== Proximity labelling around the AP-1 adaptor complex in Plasmodium falciparum blood stages (N-terminal miniTurbo) ==

The mu subunit of the AP-1 adaptor complex of the malaria parasite was tagged at its gene with FKBP domains. A miniTurbo biotin ligase joined at its N-terminus side to an FRB domain was recruited to AP-1 by rapalog, which bridges FRB and FKBP. After a short pulse of biotin, labelled proteins were pulled down with streptavidin from asexual blood-stage cultures treated or not with rapalog.

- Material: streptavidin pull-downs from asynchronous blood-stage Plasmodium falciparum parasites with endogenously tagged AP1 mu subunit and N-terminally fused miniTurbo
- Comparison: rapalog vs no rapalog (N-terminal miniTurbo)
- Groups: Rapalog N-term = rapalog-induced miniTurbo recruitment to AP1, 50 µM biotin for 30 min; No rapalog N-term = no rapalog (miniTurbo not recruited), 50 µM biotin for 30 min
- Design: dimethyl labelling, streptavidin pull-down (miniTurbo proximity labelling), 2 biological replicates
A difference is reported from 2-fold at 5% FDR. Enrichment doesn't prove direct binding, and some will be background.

Of 1290 proteins compared, 42 were enriched.

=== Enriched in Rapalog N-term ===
- AP-1 complex subunit sigma, putative (PF3D7_1118100)	24-fold, 2/2 agree, q=0.01
- AP-1 complex subunit gamma, putative (PF3D7_1455500)	22-fold, 2/2 agree, q=0.01
- AP-4 complex accessory subunit Tepsin, putative (PF3D7_1459600)	17-fold, 2/2 agree, q=0.01
- clathrin light chain, putative (PF3D7_1435500)	15-fold, 2/2 agree, q=0.01
- clathrin heavy chain, putative (PF3D7_1219100)	13-fold, 2/2 agree, q=0.01
- conserved Plasmodium membrane protein, unknown function (PF3D7_0419500)	11-fold, 2/2 agree, q=0.01
- HP12 protein homolog, putative (PF3D7_1432800)	11-fold, 2/2 agree, q=0.01
- DnaJ protein, putative (PF3D7_1411300)	9.8-fold, 2/2 agree, q=0.01
- serine/threonine protein kinase, putative (PF3D7_1247500)	9.7-fold, 2/2 agree, q=0.01
- ATP-dependent 6-phosphofructokinase (PF3D7_0915400)	9.6-fold, 2/2 agree, q=0.01
- GTPase-activating protein, putative (PF3D7_0804900)	9.5-fold, 2/2 agree, q=0.01
- DIX domain-containing protein, putative (PF3D7_1421000)	8.7-fold, 2/2 agree, q=0.01
- ADP-ribosylation factor GTPase-activating protein 2 (PF3D7_0526200)	8.3-fold, 2/2 agree, q=0.01
- syntaxin, Qa-SNARE family (PF3D7_1210100)	8.1-fold, 2/2 agree, q=0.01
- TOM1-like protein, putative (PF3D7_1307700)	7.6-fold, 2/2 agree, q=0.01
- AP-1 complex subunit mu-1 (PF3D7_1311400)	7.4-fold, 2/2 agree, q=0.01
- nucleic acid-binding protein, putative (PF3D7_0202600)	7.3-fold, 2/2 agree, q=0.01
- GTPase-activating protein, putative (PF3D7_1405100)	7.2-fold, 2/2 agree, q=0.01
- SNARE protein, putative (PF3D7_0530100)	6.4-fold, 2/2 agree, q=0.05
- KLRAQ domain-containing protein, putative (PF3D7_0406700)	6.2-fold, 2/2 agree, q=0.05
- protein kinase, putative (PF3D7_0503500)	6.2-fold, 2/2 agree, q=0.01
- Rab GTPase activator and protein kinase, putative (PF3D7_0724000)	5.7-fold, 2/2 agree, q=0.03
- conserved protein, unknown function (PF3D7_1408700)	5.5-fold, 2/2 agree, q=0.01
- syntaxin, Qa-SNARE family (PF3D7_1432000)	5-fold, 2/2 agree, q=0.01
- phosphoinositide-binding protein, putative (PF3D7_0704400)	4.8-fold, 2/2 agree, q=0.01
- AP-1/2 complex subunit beta, putative (PF3D7_0528100)	4.6-fold, 2/2 agree, q=0.04
- conserved Plasmodium protein, unknown function (PF3D7_0411800)	4.6-fold, 2/2 agree, q=0.01
- major facilitator superfamily domain-containing protein, putative (PF3D7_0916000)	4.4-fold, 2/2 agree, q=0.02
- vesicle transport v-SNARE protein, putative (PF3D7_0314100)	4.3-fold, 2/2 agree, q=0.03
- kelch domain-containing protein, putative (PF3D7_1205400)	4.1-fold, 2/2 agree, q=0.04
- sortilin (PF3D7_1451800)	4-fold, 2/2 agree, q=0.02
- GRIP and coiled-coil domain-containing protein (PF3D7_0305200)	3.9-fold, 2/2 agree, q=0.02
- vacuolar protein sorting-associated protein 9, putative (PF3D7_0815800)	3.6-fold, 2/2 agree, q=0.02
- BSD-domain protein, putative (PF3D7_0914900)	3.1-fold, 2/2 agree, q=0.02
- golgi re-assembly stacking protein 1 (PF3D7_1017300)	3.1-fold, 2/2 agree, q=0.03
- vacuolar protein sorting-associated protein 45 (PF3D7_0216400)	2.8-fold, 2/2 agree, q=0.03
- conserved Plasmodium protein, unknown function (PF3D7_1019600)	2.7-fold, 2/2 agree, q=0.03
- protein transport protein BOS1, putative (PF3D7_1111300)	2.7-fold, 2/2 agree, q=0.03
- protein transport protein YIF1, putative (PF3D7_0820500)	2.6-fold, 2/2 agree, q=0.04
- conserved Plasmodium membrane protein, unknown function (PF3D7_1313800)	2.5-fold, 2/2 agree, q=0.05
- AP-4 complex subunit epsilon, putative (PF3D7_0904100)	2.3-fold, 2/2 agree, q=0.04
- coatomer subunit gamma, putative (PF3D7_1145100)	2.3-fold, 2/2 agree, q=0.04

AP-1 sigma and gamma lead the list, followed by the AP-4 accessory protein tepsin and clathrin light and heavy chains. Qa-SNAREs, a TOM1-like protein, an Arf GTPase-activating protein and a VPS9 domain protein fill the enriched set and fit a trans-Golgi or endosome-like sorting site. Enrichment reflects proximity to the recruited ligase, not necessarily direct interaction.